Title: Rattus norvegicus Madd – MAP kinase-activating death domain protein [O08873]

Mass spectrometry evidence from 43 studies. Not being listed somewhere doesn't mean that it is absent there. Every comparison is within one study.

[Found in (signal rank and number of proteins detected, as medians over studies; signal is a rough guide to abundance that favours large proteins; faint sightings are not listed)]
• neurointermediate lobe of pituitary | rank 440 of 7400 (2 studies, 420 to 450)
• medial prefrontal cortex | rank 410 of 4500 (1 study)
• lateral septum | rank 390 of 3800 (1 study)
• frontal cortex | rank 670 of 5800 (2 studies)
• cerebellum molecular layer | rank 680 of 5100 (1 study)
• medial amygdala | rank 880 of 4500 (1 study)
• cerebellar white matter | rank 950 of 4900 (1 study)
• cerebral cortex | rank 880 of 3900 (1 study)
• hippocampus | rank 930 of 4200 (10 studies, middle half 780 to 1100)
• neocortex | rank 960 of 3300 (1 study)
• cortical neurons | rank 1200 of 4700 (1 study)
• spinal cord | rank 1500 of 6200 (3 studies, 1400 to 2800)
• nucleus accumbens | rank 1600 of 5900 (2 studies, 880 to 2300)
• INS-1 cells | rank 1500 of 5000 (1 study)
• brain | rank 1300 of 3100 (8 studies, middle half 1100 to 1400)
• PC12 cells | rank 1200 of 2700 (2 studies, 640 to 1800)
• INS-1E cells | rank 1900 of 6300 (2 studies, 1700 to 2200)
• INS-1 832/13 cells | rank 1600 of 3200 (1 study)
• cultured neuronal cells | rank 2300 of 6300 (1 study)
• trigeminal ganglion | rank 3000 of 4800 (1 study)
• heart primordium | rank 4700 of 7200 (1 study)

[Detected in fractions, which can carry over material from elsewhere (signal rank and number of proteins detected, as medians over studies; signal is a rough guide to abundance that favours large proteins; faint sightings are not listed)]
• cultured neurons, membranes | rank 260 of 2300 (1 study)
• hippocampus, synaptoneurosomes | rank 340 of 3800 (1 study)
• frontal cortex, synaptosomes | rank 700 of 6700 (1 study)
• INS-1E cells, cytoplasm | rank 1300 of 6800 (1 study)
• INS-1E cells, membranes | rank 2500 of 9300 (1 study)

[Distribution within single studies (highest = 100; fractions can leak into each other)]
• fractions of INS-1E cells: cytoplasm 100, whole 44, membranes 33, nucleus 11

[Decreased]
• thapsigargin 200 nM (24 h) vs untreated [rat INS-1E insulinoma cells]: 1.4-fold (n=2)

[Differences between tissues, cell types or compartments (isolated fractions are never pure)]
• brain vs liver [Rattus norvegicus]: quantified only in brain (n=3)
• cytoplasm vs total lysate [Rattus norvegicus INS-1E cells]: 1.7-fold higher (n=3)
• membrane fraction vs total lysate [Rattus norvegicus INS-1E cells]: 1.6-fold lower (n=3)
• nucleus vs total lysate [Rattus norvegicus INS-1E cells]: 4.2-fold lower (n=3)